# ADP-ribose glycohydrolase MACROD1 (macrod1), Danio rerio

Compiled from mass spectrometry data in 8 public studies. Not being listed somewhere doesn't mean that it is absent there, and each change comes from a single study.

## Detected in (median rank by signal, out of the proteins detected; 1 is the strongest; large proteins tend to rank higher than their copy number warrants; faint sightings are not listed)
liver; no. 470 of 5200 (1 study)
ventricle; no. 1000 of 5000 (1 study)
embryo; no. 1000 of 3800 (1 study)
atrium; no. 1400 of 5300 (1 study)
heart; no. 730 of 1200 (1 study)
gastrointestinal tract; no. 990 of 1700 (1 study)
PAC2 cells; no. 2700 of 6400 (1 study)
eye; no. 1800 of 2700 (1 study)
larval trunk; no. 4100 of 6800 (1 study)

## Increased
zebrafish PAC2 embryonic cell line cultured cells | day 14 (stationary phase) vs day 8 (exponential phase) | 1.7-fold (n=4)
zebrafish PAC2 embryonic cell line cultured cells | day 28 (late stationary phase) vs day 4 (early exponential phase) | 1.5-fold (n=3)